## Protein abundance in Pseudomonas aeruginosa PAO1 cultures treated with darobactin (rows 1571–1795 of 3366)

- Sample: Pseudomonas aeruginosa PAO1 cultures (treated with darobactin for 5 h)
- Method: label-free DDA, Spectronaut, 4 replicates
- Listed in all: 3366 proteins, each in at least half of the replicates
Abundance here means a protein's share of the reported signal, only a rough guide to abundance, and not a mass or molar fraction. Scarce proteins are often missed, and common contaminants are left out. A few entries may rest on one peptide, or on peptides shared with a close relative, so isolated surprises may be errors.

| rank | symbol | protein | abundance (ppm) | seen in |
| --- | --- | --- | --- | --- |
| 1571 | PA1890 | Probable glutathione S-transferase | 59 | 4/4 |
| 1572 | PA5317 | Probable binding protein component of ABC dipeptide transporter | 59 | 4/4 |
| 1573 | PA2609 | Glycosyl transferase family 3 N-terminal domain-containing protein | 59 | 4/4 |
| 1574 | PA3983 | Magnesium and cobalt efflux protein CorC | 59 | 4/4 |
| 1575 | PA3697 | Flavohemoglobin expression-modulating QEGLA motif protein | 59 | 4/4 |
| 1576 | engB | Probable GTP-binding protein EngB | 59 | 4/4 |
| 1577 | PA5075 | Probable permease of ABC transporter | 59 | 4/4 |
| 1578 | rpmE2 | Large ribosomal subunit protein bL31B | 59 | 4/4 |
| 1579 | hutG | N-formylglutamate deformylase | 59 | 4/4 |
| 1580 | PA2555 | Probable AMP-binding enzyme | 58 | 4/4 |
| 1581 | glpR | Glycerol-3-phosphate regulon repressor | 58 | 4/4 |
| 1582 | pabB | aminodeoxychorismate synthase | 58 | 4/4 |
| 1583 | arnB | UDP-4-amino-4-deoxy-L-arabinose--oxoglutarate aminotransferase | 58 | 4/4 |
| 1584 | PA5135 | Divergent polysaccharide deacetylase family protein | 58 | 4/4 |
| 1585 | PA0318 | Fumarylacetoacetase-like C-terminal domain-containing protein | 58 | 4/4 |
| 1586 | PA5052 | SPOR domain-containing protein | 58 | 4/4 |
| 1587 | ispF | 2-C-methyl-D-erythritol 2,4-cyclodiphosphate synthase | 58 | 4/4 |
| 1588 | PA5195 | Heat shock protein 15 | 58 | 4/4 |
| 1589 | cds1 | L-cysteine desulfhydrase Cds1 | 58 | 4/4 |
| 1590 | pvdN | cysteine desulfurase | 58 | 4/4 |
| 1591 | PA2631 | Probable acetyl transferase | 58 | 4/4 |
| 1592 | csrA | Translational regulator CsrA | 58 | 4/4 |
| 1593 | PA4592 | Probable outer membrane protein | 58 | 2/4 |
| 1594 | PA2260 | AP endonuclease | 58 | 4/4 |
| 1595 | PA2378 | Probable aldehyde dehydrogenase | 58 | 4/4 |
| 1596 | fleR | Response regulator protein FleR | 58 | 4/4 |
| 1597 | argE | Acetylornithine deacetylase | 58 | 4/4 |
| 1598 | cysW | Sulfate transport protein CysW | 58 | 4/4 |
| 1599 | fgtA | Flagellar glycosyl transferase, FgtA | 58 | 4/4 |
| 1600 | PA4100 | Probable dehydrogenase | 57 | 4/4 |
| 1601 | mfd | Transcription-repair-coupling factor | 57 | 4/4 |
| 1602 | dapE | Succinyl-diaminopimelate desuccinylase | 57 | 4/4 |
| 1603 | cafA | Ribonuclease G | 57 | 4/4 |
| 1604 | PA0840 | Probable oxidoreductase | 57 | 4/4 |
| 1605 | PA5071 | Ribosomal RNA small subunit methyltransferase E | 57 | 3/4 |
| 1606 | PA3779 | TRAP transporter substrate-binding protein DctP | 57 | 4/4 |
| 1607 | PA3228 | Probable ATP-binding/permease fusion ABC transporter | 57 | 4/4 |
| 1608 | ambB | AMB antimetabolite synthetase AmbB | 57 | 4/4 |
| 1609 | ispD | 2-C-methyl-D-erythritol 4-phosphate cytidylyltransferase | 57 | 4/4 |
| 1610 | PA2725 | Probable chaperone | 57 | 4/4 |
| 1611 | PA3455 | Polyphosphate:AMP phosphotransferase | 57 | 4/4 |
| 1612 | PA0462 | Putative ATP-dependent zinc protease domain-containing protein | 57 | 4/4 |
| 1613 | gdhA | Glutamate dehydrogenase | 56 | 4/4 |
| 1614 | aguB | N-carbamoylputrescine amidohydrolase | 56 | 4/4 |
| 1615 | PA2901 | DUF4398 domain-containing protein | 56 | 4/4 |
| 1616 | PA5378 | ABC-type glycine betaine transport system substrate-binding domain-containing protein | 56 | 4/4 |
| 1617 | PA5502 | Lipoprotein | 56 | 4/4 |
| 1618 | cysG | Siroheme synthase | 56 | 4/4 |
| 1619 | PA5472 | Amino acid abc transporter substrate-binding paat family protein | 56 | 4/4 |
| 1620 | PA5505 | Probable TonB-dependent receptor | 56 | 4/4 |
| 1621 | PA0558 | Methyltransferase type 11 domain-containing protein | 56 | 4/4 |
| 1622 | xcpS | Type II secretion system protein F | 56 | 4/4 |
| 1623 | PA1608 | Probable chemotaxis transducer | 56 | 4/4 |
| 1624 | PA4328 | UspA domain-containing protein | 56 | 3/4 |
| 1625 | pslA | PslA | 56 | 4/4 |
| 1626 | PA3739 | Probable sodium/hydrogen antiporter | 56 | 4/4 |
| 1627 | PA3696 | TIGR00266 family protein | 56 | 4/4 |
| 1628 | acsA2 | Acetyl-coenzyme A synthetase 2 | 56 | 4/4 |
| 1629 | fimX | FimX | 56 | 4/4 |
| 1630 | PA2540 | Bifunctional alpha/beta hydrolase/class I SAM-dependent methyltransferase | 56 | 4/4 |
| 1631 | dnr | Transcriptional regulator Dnr | 56 | 3/4 |
| 1632 | PA2414 | L-sorbosone dehydrogenase | 56 | 4/4 |
| 1633 | truD | tRNA pseudouridine synthase D | 56 | 4/4 |
| 1634 | PA5309 | Probable oxidoreductase | 56 | 4/4 |
| 1635 | cobO | Corrinoid adenosyltransferase | 56 | 4/4 |
| 1636 | PA1005 | Putative beta-barrel assembly-enhancing protease | 55 | 4/4 |
| 1637 | ppkA | non-specific serine/threonine protein kinase | 55 | 4/4 |
| 1638 | PA5136 | Exo-alpha-sialidase | 55 | 4/4 |
| 1639 | PA1027 | aldehyde dehydrogenase (NAD(+)) | 55 | 4/4 |
| 1640 | mltG | Endolytic murein transglycosylase | 55 | 4/4 |
| 1641 | nhaP | Na(+)/H(+) antiporter NhaP | 55 | 4/4 |
| 1642 | PA3131 | 2-dehydro-3-deoxy-phosphogluconate aldolase | 55 | 4/4 |
| 1643 | PA3797 | CN hydrolase domain-containing protein | 55 | 4/4 |
| 1644 | PA1644 | Flavin reductase like domain-containing protein | 55 | 4/4 |
| 1645 | acpP1 | Acyl carrier protein 1 | 55 | 4/4 |
| 1646 | rsmG | Ribosomal RNA small subunit methyltransferase G | 55 | 4/4 |
| 1647 | PA0789 | Probable amino acid permease | 55 | 4/4 |
| 1648 | PA0179 | Probable two-component response regulator | 55 | 4/4 |
| 1649 | PA3789 | PepSY domain-containing protein | 55 | 4/4 |
| 1650 | PA1809 | Probable permease of ABC transporter | 55 | 4/4 |
| 1651 | PA3340 | Pilus assembly protein FimV | 55 | 4/4 |
| 1652 | PA1307 | Glutamine amidotransferase type-2 domain-containing protein | 55 | 4/4 |
| 1653 | fadD2 | Long-chain-fatty-acid--CoA ligase | 54 | 4/4 |
| 1654 | algU | RNA polymerase sigma-H factor | 54 | 4/4 |
| 1655 | eco | Ecotin | 54 | 4/4 |
| 1656 | wspA | Probable chemotaxis transducer | 54 | 4/4 |
| 1657 | icp | Inhibitor of cysteine peptidase | 54 | 4/4 |
| 1658 | sdaA | L-serine dehydratase | 54 | 4/4 |
| 1659 | PA1829 | Aminoglycoside phosphotransferase domain-containing protein | 54 | 4/4 |
| 1660 | PA4326 | Lipoprotein | 54 | 4/4 |
| 1661 | vgrG1a | Type VI secretion system spike protein VgrG1a | 54 | 4/4 |
| 1662 | uvrB | UvrABC system protein B | 54 | 4/4 |
| 1663 | PA3250 | ABC transporter substrate-binding protein | 54 | 4/4 |
| 1664 | PA1673 | Bacteriohemerythrin | 54 | 3/4 |
| 1665 | uppP | Undecaprenyl-diphosphatase | 54 | 4/4 |
| 1666 | cobH | Precorrin-8X methylmutase | 54 | 4/4 |
| 1667 | rsmC | Ribosomal RNA small subunit methyltransferase C | 54 | 4/4 |
| 1668 | rlmH | Ribosomal RNA large subunit methyltransferase H | 54 | 4/4 |
| 1669 | PA4321 | DUF4350 domain-containing protein | 53 | 4/4 |
| 1670 | PA2229 | MOSC domain-containing protein | 53 | 4/4 |
| 1671 | PA5093 | Probable histidine/phenylalanine ammonia-lyase | 53 | 4/4 |
| 1672 | apaH | Bis(5'-nucleosyl)-tetraphosphatase, symmetrical | 53 | 4/4 |
| 1673 | PA3435 | Uncharacterized protein PA3435 | 53 | 4/4 |
| 1674 | PA1766 | ATP-grasp domain-containing protein | 53 | 4/4 |
| 1675 | cc4 | Cytochrome c4 | 53 | 4/4 |
| 1676 | PA2971 | Large ribosomal RNA subunit accumulation protein YceD | 53 | 4/4 |
| 1677 | PA2695 | DUF1615 domain-containing protein | 53 | 4/4 |
| 1678 | PA4966 | Phytase-like domain-containing protein | 53 | 4/4 |
| 1679 | PA2525 | Probable outer membrane protein | 53 | 4/4 |
| 1680 | PA4476 | TIGR02099 family protein | 53 | 4/4 |
| 1681 | mtnD | Acireductone dioxygenase | 53 | 4/4 |
| 1682 | ribA | GTP cyclohydrolase-2 | 53 | 4/4 |
| 1683 | PA0071 | Sulfatase-modifying factor enzyme domain-containing protein | 53 | 4/4 |
| 1684 | tonB | Protein TonB | 53 | 4/4 |
| 1685 | PA1353 | Glyoxalase/fosfomycin resistance/dioxygenase domain-containing protein | 53 | 4/4 |
| 1686 | hslV | ATP-dependent protease subunit HslV | 53 | 4/4 |
| 1687 | mreC | Cell shape-determining protein MreC | 53 | 4/4 |
| 1688 | tadA | tRNA-specific adenosine deaminase | 53 | 4/4 |
| 1689 | rimM | Ribosome maturation factor RimM | 52 | 4/4 |
| 1690 | lolA | Outer-membrane lipoprotein carrier protein | 52 | 4/4 |
| 1691 | rpoZ | DNA-directed RNA polymerase subunit omega | 52 | 4/4 |
| 1692 | dtd | D-aminoacyl-tRNA deacylase | 52 | 4/4 |
| 1693 | PA3685 | tRNA threonylcarbamoyladenosine biosynthesis protein TsaB | 52 | 4/4 |
| 1694 | pheA | Bifunctional chorismate mutase/prephenate dehydratase | 52 | 4/4 |
| 1695 | rpmI | Large ribosomal subunit protein bL35 | 52 | 4/4 |
| 1696 | calB | Probable coniferyl aldehyde dehydrogenase | 52 | 4/4 |
| 1697 | PA0389 | Methionine biosynthesis protein MetW | 52 | 4/4 |
| 1698 | ftsX | Cell division protein FtsX | 52 | 4/4 |
| 1699 | PA3297 | Probable ATP-dependent helicase | 52 | 4/4 |
| 1700 | greB | Transcription elongation factor GreB | 52 | 4/4 |
| 1701 | PA4122 | Fumarylacetoacetase-like C-terminal domain-containing protein | 52 | 4/4 |
| 1702 | PA1023 | Probable short-chain dehydrogenase | 52 | 4/4 |
| 1703 | PA3312 | Probable 3-hydroxyisobutyrate dehydrogenase | 52 | 4/4 |
| 1704 | PA3866 | Pyocin protein | 52 | 4/4 |
| 1705 | PA1640 | PNPLA domain-containing protein | 52 | 4/4 |
| 1706 | PA4453 | Toluene tolerance protein | 52 | 4/4 |
| 1707 | gltP | Probable proton/glutamate-aspartate symporter | 52 | 4/4 |
| 1708 | PA4631 | NAD-dependent epimerase/dehydratase domain-containing protein | 52 | 4/4 |
| 1709 | PA3952 | DUF2076 domain-containing protein | 52 | 4/4 |
| 1710 | PA2408 | Probable ATP-binding component of ABC transporter | 52 | 4/4 |
| 1711 | PA2371 | Probable ClpA/B-type protease | 52 | 4/4 |
| 1712 | PA0370 | Ribosomal RNA small subunit methyltransferase D | 51 | 4/4 |
| 1713 | pcaB | 3-carboxy-cis,cis-muconate cycloisomerase | 51 | 4/4 |
| 1714 | pdxA | 4-hydroxythreonine-4-phosphate dehydrogenase | 51 | 4/4 |
| 1715 | PA2462 | Filamentous haemagglutinin FhaB/tRNA nuclease CdiA-like TPS domain-containing protein | 51 | 4/4 |
| 1716 | PA5003 | GNAT family N-acetyltransferase | 51 | 4/4 |
| 1717 | amgS | histidine kinase | 51 | 4/4 |
| 1718 | PA1530 | Transmembrane protein | 51 | 4/4 |
| 1719 | gntR | HTH-type transcriptional regulator GntR | 51 | 4/4 |
| 1720 | PA4564 | CreA protein | 51 | 4/4 |
| 1721 | PA5518 | Probable potassium efflux transporter | 51 | 4/4 |
| 1722 | xcpX | Type II secretion system protein K | 51 | 3/4 |
| 1723 | PA3213 | Mce/MlaD domain-containing protein | 51 | 4/4 |
| 1724 | kynB | Kynurenine formamidase | 51 | 4/4 |
| 1725 | PA3353 | Pilus assembly protein PilZ | 51 | 4/4 |
| 1726 | thrH | Phosphoserine phosphatase ThrH | 51 | 4/4 |
| 1727 | PA0418 | Uncharacterized protein | 50 | 4/4 |
| 1728 | PA2384 | Transcriptional repressor | 50 | 4/4 |
| 1729 | rsgA | Small ribosomal subunit biogenesis GTPase RsgA | 50 | 4/4 |
| 1730 | msrB | Peptide methionine sulfoxide reductase MsrB | 50 | 4/4 |
| 1731 | PA4360 | Chromosome segregation ATPase | 50 | 4/4 |
| 1732 | PA3255 | Phosphoserine phosphatase | 50 | 4/4 |
| 1733 | PA4643 | Secreted protein | 50 | 4/4 |
| 1734 | pprB | Two-component response regulator PprB | 50 | 4/4 |
| 1735 | PA2949 | Probable lipase | 50 | 4/4 |
| 1736 | PA4679 | Protein TonB | 50 | 4/4 |
| 1737 | lpxB | Lipid-A-disaccharide synthase | 49 | 4/4 |
| 1738 | fruA | protein-N(pi)-phosphohistidine--D-fructose phosphotransferase | 49 | 4/4 |
| 1739 | PA1875 | Probable outer membrane protein | 49 | 4/4 |
| 1740 | PA4769 | Pyruvate dehydrogenase complex repressor | 49 | 4/4 |
| 1741 | tla3 | Type VI lipase adapter protein Tla3 | 49 | 4/4 |
| 1742 | wapR | Alpha-1,3-rhamnosyltransferase WapR | 49 | 4/4 |
| 1743 | rnd | Ribonuclease D | 49 | 4/4 |
| 1744 | PA2551 | Probable transcriptional regulator | 49 | 4/4 |
| 1745 | cyoA | Cytochrome bo(3) ubiquinol oxidase subunit 2 | 49 | 4/4 |
| 1746 | PA4361 | Probable oxidoreductase | 49 | 4/4 |
| 1747 | PA3730 | DUF1449 family protein | 48 | 4/4 |
| 1748 | PA4644 | Cupin fold metalloprotein, WbuC family | 48 | 4/4 |
| 1749 | thyA | Thymidylate synthase | 48 | 4/4 |
| 1750 | rlpA | Endolytic peptidoglycan transglycosylase RlpA | 48 | 4/4 |
| 1751 | PA0076 | Type VI secretion system-associated protein TagF | 48 | 4/4 |
| 1752 | holB | DNA polymerase III subunit delta' | 48 | 4/4 |
| 1753 | PA2146 | Putative virulence-regulating protein PA2146 | 48 | 4/4 |
| 1754 | aroQ1 | 3-dehydroquinate dehydratase 1 | 48 | 4/4 |
| 1755 | glpE | Thiosulfate sulfurtransferase GlpE | 48 | 4/4 |
| 1756 | ratA | Ribosome association toxin RatA | 48 | 4/4 |
| 1757 | PA5022 | Mechanosensitive channel MscK | 48 | 4/4 |
| 1758 | PA4371 | Cytochrome c domain-containing protein | 48 | 4/4 |
| 1759 | PA4010 | Putative 3-methyladenine DNA glycosylase | 48 | 4/4 |
| 1760 | waaG | UDP-glucose:(Heptosyl) LPS alpha 1,3-glucosyltransferase WaaG | 48 | 4/4 |
| 1761 | opdO | Pyroglutatmate porin OpdO | 48 | 4/4 |
| 1762 | ispA | Geranyltranstransferase | 48 | 4/4 |
| 1763 | rnhA | Ribonuclease HI | 48 | 4/4 |
| 1764 | ftsK | DNA translocase FtsK | 48 | 4/4 |
| 1765 | hpcB | Homoprotocatechuate 2,3-dioxygenase | 48 | 4/4 |
| 1766 | dxr | 1-deoxy-D-xylulose 5-phosphate reductoisomerase | 48 | 4/4 |
| 1767 | PA2577 | Probable transcriptional regulator | 48 | 4/4 |
| 1768 | PA3886 | TIGR01459 family HAD-type hydrolase | 48 | 4/4 |
| 1769 | mutY | Adenine DNA glycosylase | 48 | 4/4 |
| 1770 | phzA1 | Phenazine biosynthesis protein PhzA1 | 47 | 4/4 |
| 1771 | PA1521 | Guanine deaminase | 47 | 4/4 |
| 1772 | PA3677 | Probable Resistance-Nodulation-Cell Division (RND) efflux membrane fusion protein | 47 | 4/4 |
| 1773 | PA4029 | VTT domain-containing protein | 47 | 4/4 |
| 1774 | PA5484 | histidine kinase | 47 | 4/4 |
| 1775 | PA0547 | Probable transcriptional regulator | 47 | 4/4 |
| 1776 | pvdQ | Acyl-homoserine lactone acylase PvdQ | 47 | 4/4 |
| 1777 | PA0236 | Probable transcriptional regulator | 47 | 4/4 |
| 1778 | cobC | Threonine-phosphate decarboxylase | 47 | 4/4 |
| 1779 | lexA | LexA repressor | 47 | 4/4 |
| 1780 | PA1623 | Glutathione S-transferase | 47 | 4/4 |
| 1781 | PA3267 | Phospholipid/glycerol acyltransferase domain-containing protein | 47 | 4/4 |
| 1782 | PA4684 | DUF3375 domain-containing protein | 47 | 4/4 |
| 1783 | PA3759 | Probable aminotransferase | 47 | 4/4 |
| 1784 | PA2915 | Metallo-beta-lactamase domain-containing protein | 47 | 4/4 |
| 1785 | pilW | Type 4 fimbrial biogenesis protein PilW | 47 | 4/4 |
| 1786 | kdpD | histidine kinase | 47 | 4/4 |
| 1787 | recR | Recombination protein RecR | 46 | 4/4 |
| 1788 | queF | NADPH-dependent 7-cyano-7-deazaguanine reductase | 46 | 4/4 |
| 1789 | amiE | Aliphatic amidase | 46 | 4/4 |
| 1790 | PA3458 | Probable transcriptional regulator | 46 | 4/4 |
| 1791 | bifA | cyclic-guanylate-specific phosphodiesterase | 46 | 4/4 |
| 1792 | fliM | Flagellar motor switch protein FliM | 46 | 4/4 |
| 1793 | PA4875 | MOSC domain-containing protein | 46 | 4/4 |
| 1794 | sspB | Stringent starvation protein B | 46 | 4/4 |
| 1795 | PA5234 | Probable oxidoreductase | 46 | 4/4 |